# Emerald ash borer gallery tissue versus neighbouring phloem in white ash (Fraxinus americana), positive ion mode

In white ash trees heavily infested by emerald ash borer in a state park near Ithaca, New York, phloem from active larval galleries was compared with phloem next to the galleries that showed no visible damage. Both samples came from the same trees. Emerald ash borer larvae tunnel through phloem and cambium, and the tree's chemical defences in this tissue are thought to affect how well the larvae survive.

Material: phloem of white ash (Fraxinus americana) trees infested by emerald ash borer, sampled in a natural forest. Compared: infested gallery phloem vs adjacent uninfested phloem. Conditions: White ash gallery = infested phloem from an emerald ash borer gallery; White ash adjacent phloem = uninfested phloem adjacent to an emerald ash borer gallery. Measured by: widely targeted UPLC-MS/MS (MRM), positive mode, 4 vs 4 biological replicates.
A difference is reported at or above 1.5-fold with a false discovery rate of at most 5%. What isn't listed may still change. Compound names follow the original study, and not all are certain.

Of 798 compounds compared, 21 were higher and 5 lower in “White ash gallery” than in “White ash adjacent phloem”.

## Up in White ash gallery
{"metabolite": "Maniladione", "fold change": "40×", "same direction in": "4/4", "q": 0.05}
{"metabolite": "Senkyunolide K", "fold change": "23×", "same direction in": "4/4", "q": 0.03}
{"metabolite": "Maslinic acid", "fold change": "19×", "same direction in": "4/4", "q": 0.05}
{"metabolite": "Serratagenic acid (tentative)", "fold change": "11×", "same direction in": "4/4", "q": 0.03}
{"metabolite": "Elemicin", "fold change": "9.9×", "same direction in": "4/4", "q": 0.03}
{"metabolite": "3-Hydroxylup-12(13),20(29)-diene", "fold change": "9×", "same direction in": "4/4", "q": 0.03}
{"metabolite": "Isoalantolactone", "fold change": "7.8×", "same direction in": "4/4", "q": 0.05}
{"metabolite": "Mudanpinoic acid A", "fold change": "7.1×", "same direction in": "4/4", "q": 0.04}
{"metabolite": "Phenylethanolamine", "fold change": "6.7×", "same direction in": "4/4", "q": 0.03}
{"metabolite": "delta-Tocotrienol", "fold change": "5.9×", "same direction in": "4/4", "q": 0.03}
{"metabolite": "3alpha,20beta,21beta-Trihydroxy-16-oxoserrat-14-en-24-oic acid", "fold change": "5.5×", "same direction in": "4/4", "q": 0.03}
{"metabolite": "Ovafolinin E", "fold change": "4.5×", "same direction in": "4/4", "q": 0.03}
{"metabolite": "Linolenyl alcohol", "fold change": "4.2×", "same direction in": "4/4", "q": 0.04}
{"metabolite": "beta-Asarone (tentative)", "fold change": "4.1×", "same direction in": "4/4", "q": 0.05}
{"metabolite": "3,4'-Dihydroxy-3',5'-dimethoxypropiophenone", "fold change": "3.4×", "same direction in": "4/4", "q": 0.05}

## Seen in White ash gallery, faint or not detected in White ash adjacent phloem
{"compound": "Ditartaroyl-hydroxycoumarin", "replicates detected": "4/4"}
{"compound": "Umbelliferone 7-O-rutinoside", "replicates detected": "4/4"}
{"compound": "(1-Acetyl-5-methoxyindolin-2-yl)acetonitrile", "replicates detected": "4/4"}
{"compound": "3-Indolepropionic acid", "replicates detected": "4/4"}
{"compound": "(3R,4S,6R)-p-Menth-1-ene-3,6-diol-3-O-β-D-glucoside (tentative)", "replicates detected": "4/4"}
{"compound": "γ-Glutamyl-S-(4-hydroxyphenylbenzyl)cysteinylglycine", "replicates detected": "4/4"}

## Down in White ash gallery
{"name": "Pyroglutamic acid", "fold change": "4.5×", "same direction in": "4/4", "q": 0.04}

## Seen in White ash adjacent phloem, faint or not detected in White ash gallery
{"molecule": "Met-Ala-Glu", "replicates detected": "4/4"}
{"molecule": "Ser-Abu or 2-(4-Methoxyphenethyl)-5,6:7,8-diepoxy-5,6,7,8-tetrahydrochromone", "replicates detected": "4/4"}
{"molecule": "Veratric acid", "replicates detected": "4/4"}
{"molecule": "Ser-Val-Leu", "replicates detected": "4/4"}

Triterpenoids are prominent among the increases: maslinic acid, serratagenic acid, a lupane diene and a serratene triol acid. The sesquiterpene lactone isoalantolactone, the phenylpropene elemicin and fatty acid amides such as oleamide also rise. Pyroglutamic acid falls, and gallery tissue may also contain frass and microbial products.